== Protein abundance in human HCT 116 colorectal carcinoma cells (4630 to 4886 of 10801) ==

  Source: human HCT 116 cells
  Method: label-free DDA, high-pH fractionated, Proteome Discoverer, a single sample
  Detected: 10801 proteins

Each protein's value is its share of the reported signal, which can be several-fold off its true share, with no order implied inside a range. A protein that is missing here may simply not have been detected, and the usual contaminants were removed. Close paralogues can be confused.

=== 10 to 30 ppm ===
symbol	protein_id	name
AACS	Q86V21	Acetoacetyl-CoA synthetase
ACOT11	Q8WXI4	Acyl-coenzyme A thioesterase 11
ACTBL2	Q562R1	Beta-actin-like protein 2
ADAT1	Q9BUB4	tRNA-specific adenosine deaminase 1
AGPAT2	O15120	1-acyl-sn-glycerol-3-phosphate acyltransferase beta
AGRN	O00468	Agrin
AKT2	P31751	RAC-beta serine/threonine-protein kinase
ALKBH1	Q13686	Nucleic acid dioxygenase ALKBH1
AP1S1	P61966	AP-1 complex subunit sigma-1A
AP3M2	P53677	AP-3 complex subunit mu-2
APPL2	Q8NEU8	DCC-interacting protein 13-beta
ARPIN	Q7Z6K5	Arpin
ATP5IF1	Q9UII2	ATPase inhibitor, mitochondrial
ATP5MF	P56134	ATP synthase F(0) complex subunit f, mitochondrial
ATP6AP2	O75787	Renin receptor
BBX	Q8WY36	HMG box transcription factor BBX
BCAM	P50895	Basal cell adhesion molecule
BCL2L1	Q07817	Bcl-2-like protein 1
BECN1	Q14457	Beclin-1
BPHL	Q86WA6	Serine hydrolase BPHL
C1orf122	Q6ZSJ8	Uncharacterized protein C1orf122
C1orf198	Q9H425	Uncharacterized protein C1orf198
C1orf52	Q8N6N3	UPF0690 protein C1orf52
CAVIN3	Q969G5	Caveolae-associated protein 3
CCDC77	Q9BR77	Coiled-coil domain-containing protein 77
CCPG1	Q9ULG6	Cell cycle progression protein 1
CDC7	O00311	Cell division cycle 7-related protein kinase
CDK16	Q00536	Cyclin-dependent kinase 16
CENPV	Q7Z7K6	Centromere protein V
CETN2	P41208	Centrin-2
CHMP3	Q9Y3E7	Charged multivesicular body protein 3
CINP	Q9BW66	Cyclin-dependent kinase 2-interacting protein
CLEC16A	Q2KHT3	Protein CLEC16A
CLU	P10909	Clusterin
CMTR2	Q8IYT2	Cap-specific mRNA (nucleoside-2'-O-)-methyltransferase 2
COQ3	Q9NZJ6	Ubiquinone biosynthesis O-methyltransferase, mitochondrial
COQ8B	Q96D53	Atypical kinase COQ8B, mitochondrial
CPNE2	Q96FN4	Copine-2
CYB5R2	Q6BCY4	NADH-cytochrome b5 reductase 2
CYP2S1	Q96SQ9	Cytochrome P450 2S1
DCAF16	Q9NXF7	DDB1- and CUL4-associated factor 16
DCAF6	Q58WW2	DDB1- and CUL4-associated factor 6
DCP1B	Q8IZD4	mRNA-decapping enzyme 1B
DDA1	Q9BW61	DET1- and DDB1-associated protein 1
DDHD2	O94830	Triacylglycerol hydrolase DDHD2
DDRGK1	Q96HY6	DDRGK domain-containing protein 1
DEF6	Q9H4E7	Differentially expressed in FDCP 6 homolog
DMAC2	Q9NW81	Distal membrane-arm assembly complex protein 2
DNAJB14	Q8TBM8	DnaJ homolog subfamily B member 14
DNAJC10	Q8IXB1	DnaJ homolog subfamily C member 10
DNAJC16	Q9Y2G8	DnaJ homolog subfamily C member 16
DOCK6	Q96HP0	Dedicator of cytokinesis protein 6
DOP1B	Q9Y3R5	Protein DOP1B
DPH1	Q9BZG8	2-(3-amino-3-carboxypropyl)histidine synthase subunit 1
DR1	Q01658	Protein Dr1
DTL	Q9NZJ0	Denticleless protein homolog
DTX3L	Q8TDB6	E3 ubiquitin-protein ligase DTX3L
DYNC2I2	Q96EX3	Cytoplasmic dynein 2 intermediate chain 2
EDEM3	Q9BZQ6	ER degradation-enhancing alpha-mannosidase-like protein 3
EI24	O14681	Etoposide-induced protein 2.4 homolog
EPB41L4B	Q9H329	Band 4.1-like protein 4B
EPHX2	P34913	Bifunctional epoxide hydrolase 2
ERCC4	Q92889	DNA repair endonuclease XPF
EXOC6	Q8TAG9	Exocyst complex component 6
FAAP100	Q0VG06	Fanconi anemia core complex-associated protein 100
FAH	P16930	Fumarylacetoacetase
FAM136A	Q96C01	Protein FAM136A
FAM83G	A6ND36	Protein FAM83G
FANCG	O15287	Fanconi anemia group G protein
FASTKD1	Q53R41	FAST kinase domain-containing protein 1, mitochondrial
FDX1	P10109	Adrenodoxin, mitochondrial
FER	P16591	Tyrosine-protein kinase Fer
FHIP1B	Q8N612	FHF complex subunit HOOK-interacting protein 1B
FIGNL1	Q6PIW4	Fidgetin-like protein 1
FPGS	Q05932	Folylpolyglutamate synthase, mitochondrial
FXN	Q16595	Frataxin, mitochondrial
GABARAP	O95166	Gamma-aminobutyric acid receptor-associated protein
GALM	Q96C23	Galactose mutarotase
GATD1	Q8NB37	Glutamine amidotransferase-like class 1 domain-containing protein 1
GATM	P50440	Glycine amidinotransferase, mitochondrial
GEMIN2	O14893	Gem-associated protein 2
GEMIN6	Q8WXD5	Gem-associated protein 6
GFER	P55789	FAD-linked sulfhydryl oxidase ALR
GM2A	P17900	Ganglioside GM2 activator
GNAQ	P50148	Guanine nucleotide-binding protein G(q) subunit alpha
GOLGA7	Q7Z5G4	Golgin subfamily A member 7
GPAA1	O43292	GPI-anchor transamidase component GPAA1
GPAT3	Q53EU6	Glycerol-3-phosphate acyltransferase 3
GPATCH1	Q9BRR8	G patch domain-containing protein 1
GSE1	Q14687	Genetic suppressor element 1
GTF2H4	Q92759	General transcription factor IIH subunit 4
GTSF1	Q8WW33	Gametocyte-specific factor 1
HABP4	Q5JVS0	Intracellular hyaluronan-binding protein 4
HAUS7	Q99871	HAUS augmin-like complex subunit 7
HDHD3	Q9BSH5	Haloacid dehalogenase-like hydrolase domain-containing protein 3
HEATR5A	Q86XA9	HEAT repeat-containing protein 5A
HINT3	Q9NQE9	Adenosine 5'-monophosphoramidase HINT3
HMG20B	Q9P0W2	SWI/SNF-related matrix-associated actin-dependent regulator of chromatin subfamily E member 1-related
HOMER3	Q9NSC5	Homer protein homolog 3
IFRD1	O00458	Interferon-related developmental regulator 1
IFRD2	Q12894	Interferon-related developmental regulator 2
IKBKB	O14920	Inhibitor of nuclear factor kappa-B kinase subunit beta
INTS8	Q75QN2	Integrator complex subunit 8
IP6K1	Q92551	Inositol hexakisphosphate kinase 1
KAT2A	Q92830	Histone acetyltransferase KAT2A
KCTD10	Q9H3F6	BTB/POZ domain-containing adapter for CUL3-mediated RhoA degradation protein 3
KHDC4	Q7Z7F0	KH homology domain-containing protein 4
KIAA0319L	Q8IZA0	Dyslexia-associated protein KIAA0319-like protein
KLHL11	Q9NVR0	Kelch-like protein 11
KMT2B	Q9UMN6	Histone-lysine N-methyltransferase 2B
LAMTOR3	Q9UHA4	Ragulator complex protein LAMTOR3
LATS1	O95835	Serine/threonine-protein kinase LATS1
LCP1	P13796	Plastin-2
LGALSL	Q3ZCW2	Galectin-related protein
LRRC57	Q8N9N7	Leucine-rich repeat-containing protein 57
LSM8	O95777	U6 snRNA-associated Sm-like protein LSm8
MAP2	P11137	Microtubule-associated protein 2
MAPRE2	Q15555	Microtubule-associated protein RP/EB family member 2
MARCKSL1	P49006	MARCKS-related protein
MCM10	Q7L590	Protein MCM10 homolog
MCRS1	Q96EZ8	Microspherule protein 1
MEAK7	Q6P9B6	MTOR-associated protein MEAK7
MED4	Q9NPJ6	Mediator of RNA polymerase II transcription subunit 4
MICALL2	Q8IY33	MICAL-like protein 2
MIS18A	Q9NYP9	Protein Mis18-alpha
MLKL	Q8NB16	Mixed lineage kinase domain-like protein
MMADHC	Q9H3L0	Cobalamin trafficking protein CblD
MMP14	P50281	Matrix metalloproteinase-14
MOCS2	O96007	Molybdopterin synthase catalytic subunit
MON1B	Q7L1V2	Vacuolar fusion protein MON1 homolog B
MPP1	Q00013	55 kDa erythrocyte membrane protein
MROH1	Q8NDA8	Maestro heat-like repeat-containing protein family member 1
MRPL34	Q9BQ48	Large ribosomal subunit protein bL34m
MRPL51	Q4U2R6	Large ribosomal subunit protein mL51
MT-ATP6	P00846	ATP synthase F(0) complex subunit a
MTMR2	Q13614	Phosphatidylinositol-3,5-bisphosphate 3-phosphatase MTMR2
MTMR3	Q13615	Phosphatidylinositol-3,5-bisphosphate 3-phosphatase MTMR3
MUC2	Q02817	Mucin-2
MYL9	P24844	Myosin regulatory light polypeptide 9
MYO10	Q9HD67	Unconventional myosin-X
NBN	O60934	Nibrin
NCBP2AS2	Q69YL0	Protein NCBP2AS2
NCK2	O43639	Cytoplasmic protein NCK2
NCOA7	Q8NI08	Nuclear receptor coactivator 7
NEDD4	P46934	E3 ubiquitin-protein ligase NEDD4
NME3	Q13232	Nucleoside diphosphate kinase 3
NOCT	Q9UK39	Nocturnin
OXR1	Q8N573	Oxidation resistance protein 1
PAN2	Q504Q3	PAN2-PAN3 deadenylation complex catalytic subunit PAN2
PDCL	Q13371	Phosducin-like protein
PET100	P0DJ07	Protein PET100 homolog, mitochondrial
PGM2L1	Q6PCE3	Glucose 1,6-bisphosphate synthase
PHAF1	Q9BSU1	Phagosome assembly factor 1
PHF10	Q8WUB8	PHD finger protein 10
PHLDA3	Q9Y5J5	Pleckstrin homology-like domain family A member 3
PICK1	Q9NRD5	PRKCA-binding protein
PLCB1	Q9NQ66	1-phosphatidylinositol 4,5-bisphosphate phosphodiesterase beta-1
PLEKHA1	Q9HB21	Pleckstrin homology domain-containing family A member 1
PLEKHH3	Q7Z736	Pleckstrin homology domain-containing family H member 3
PLPP2	O43688	Phospholipid phosphatase 2
PNPLA2	Q96AD5	Patatin-like phospholipase domain-containing protein 2
POLL	Q9UGP5	DNA polymerase lambda
POM121	Q96HA1	Nuclear envelope pore membrane protein POM 121
PPIC	P45877	Peptidyl-prolyl cis-trans isomerase C
PRCP	P42785	Lysosomal Pro-X carboxypeptidase
PRPF18	Q99633	Pre-mRNA-splicing factor 18
PSMC3IP	Q9P2W1	Homologous-pairing protein 2 homolog
PSMG4	Q5JS54	Proteasome assembly chaperone 4
PTGR3	Q8N4Q0	Prostaglandin reductase 3
PTP4A2	Q12974	Protein tyrosine phosphatase type IVA 2
PTPRA	P18433	Receptor-type tyrosine-protein phosphatase alpha
PUS7L	Q9H0K6	Pseudouridylate synthase PUS7L
RAB34	Q9BZG1	Ras-related protein Rab-34
RABEP2	Q9H5N1	Rab GTPase-binding effector protein 2
RABIF	P47224	Guanine nucleotide exchange factor MSS4
RAD1	O60671	Cell cycle checkpoint protein RAD1
RALGAPA1	Q6GYQ0	Ral GTPase-activating protein subunit alpha-1
RAP1A	P62834	Ras-related protein Rap-1A
RAP1GAP2	Q684P5	Rap1 GTPase-activating protein 2
RBM38	Q9H0Z9	RNA-binding protein 38
RBM45	Q8IUH3	RNA-binding protein 45
RMC1	Q96DM3	Regulator of MON1-CCZ1 complex
RNF14	Q9UBS8	E3 ubiquitin-protein ligase RNF14
RNF169	Q8NCN4	E3 ubiquitin-protein ligase RNF169
ROR2	Q01974	Tyrosine-protein kinase transmembrane receptor ROR2
RPH3A	Q9Y2J0	Rabphilin-3A
RTN4IP1	Q8WWV3	NAD(P)H oxidoreductase RTN4IP1, mitochondrial
RUSF1	Q96GQ5	RUS family member 1
RWDD1	Q9H446	RWD domain-containing protein 1
SAP30	O75446	Histone deacetylase complex subunit SAP30
SAR1B	Q9Y6B6	Small COPII coat GTPase SAR1B
SDCBP	O00560	Syntenin-1
SEC14L2	O76054	SEC14-like protein 2
SH3BGRL	O75368	Adapter SH3BGRL
SKP2	Q13309	S-phase kinase-associated protein 2
SLC25A15	Q9Y619	Mitochondrial ornithine transporter 1
SLC44A1	Q8WWI5	Choline transporter-like protein 1
SMIM12	Q96EX1	Small integral membrane protein 12
SNAPC4	Q5SXM2	snRNA-activating protein complex subunit 4
SNX7	Q9UNH6	Sorting nexin-7
SOWAHC	Q53LP3	Ankyrin repeat domain-containing protein SOWAHC
SPDL1	Q96EA4	Protein Spindly
SPG11	Q96JI7	Spatacsin
SRSF4	Q08170	Serine/arginine-rich splicing factor 4
STARD7	Q9NQZ5	StAR-related lipid transfer protein 7, mitochondrial
STX3	Q13277	Syntaxin-3
TAF7	Q15545	Transcription initiation factor TFIID subunit 7
TANK	Q92844	TRAF family member-associated NF-kappa-B activator
TAP2	Q03519	Antigen peptide transporter 2
TENT4B	Q8NDF8	Terminal nucleotidyltransferase 4B
THEM6	Q8WUY1	Protein THEM6
TMC5	Q6UXY8	Transmembrane channel-like protein 5
TMCO1	Q9UM00	Calcium load-activated calcium channel
TMED1	Q13445	Transmembrane emp24 domain-containing protein 1
TMED3	Q9Y3Q3	Transmembrane emp24 domain-containing protein 3
TMED5	Q9Y3A6	Transmembrane emp24 domain-containing protein 5
TMED8	Q6PL24	Protein TMED8
TMEM223	A0PJW6	Transmembrane protein 223
TMT1B	Q6UX53	Thiol S-methyltransferase TMT1B
TNC	P24821	Tenascin
TNFRSF10B	O14763	Tumor necrosis factor receptor superfamily member 10B
TOLLIP	Q9H0E2	Toll-interacting protein
TOR1B	O14657	Torsin-1B
TRAF6	Q9Y4K3	TNF receptor-associated factor 6
TRAPPC6B	Q86SZ2	Trafficking protein particle complex subunit 6B
TRIM3	O75382	Tripartite motif-containing protein 3
TRMT13	Q9NUP7	tRNA:m(4)X modification enzyme TRM13 homolog
TRUB2	O95900	Pseudouridylate synthase TRUB2, mitochondrial
TTC38	Q5R3I4	Tetratricopeptide repeat protein 38
TTF1	Q15361	Transcription termination factor 1
TUBA1A	Q71U36	Tubulin alpha-1A chain
TUBGCP6	Q96RT7	Gamma-tubulin complex component 6
TUT1	Q9H6E5	Speckle targeted PIP5K1A-regulated poly(A) polymerase
UAP1L1	Q3KQV9	UDP-N-acetylhexosamine pyrophosphorylase-like protein 1
UBE2J1	Q9Y385	Ubiquitin-conjugating enzyme E2 J1
USE1	Q9NZ43	Vesicle transport protein USE1
USP38	Q8NB14	Ubiquitin carboxyl-terminal hydrolase 38
VARS2	Q5ST30	Valine--tRNA ligase, mitochondrial
VKORC1L1	Q8N0U8	Vitamin K epoxide reductase complex subunit 1-like protein 1
VMA12	Q8N511	Vacuolar ATPase assembly protein VMA12
VPS37A	Q8NEZ2	Vacuolar protein sorting-associated protein 37A
VPS41	P49754	Vacuolar protein sorting-associated protein 41 homolog
VTI1B	Q9UEU0	Vesicle transport through interaction with t-SNAREs homolog 1B
WBP4	O75554	WW domain-binding protein 4
WDFY3	Q8IZQ1	WD repeat and FYVE domain-containing protein 3
WIPI2	Q9Y4P8	WD repeat domain phosphoinositide-interacting protein 2
WRAP73	Q9P2S5	WD repeat-containing protein WRAP73
YIPF3	Q9GZM5	Protein YIPF3
YTHDF1	Q9BYJ9	YTH domain-containing family protein 1
ZBTB9	Q96C00	Zinc finger and BTB domain-containing protein 9
ZCCHC9	Q8N567	Zinc finger CCHC domain-containing protein 9
ZKSCAN8	Q15776	Zinc finger protein with KRAB and SCAN domains 8
ZMAT2	Q96NC0	Zinc finger matrin-type protein 2
ZNF316	A6NFI3	Zinc finger protein 316
ZNF330	Q9Y3S2	Zinc finger protein 330
ZNF507	Q8TCN5	Zinc finger protein 507
ZWINT	O95229	Outer kinetochore KNL1 complex subunit ZWINT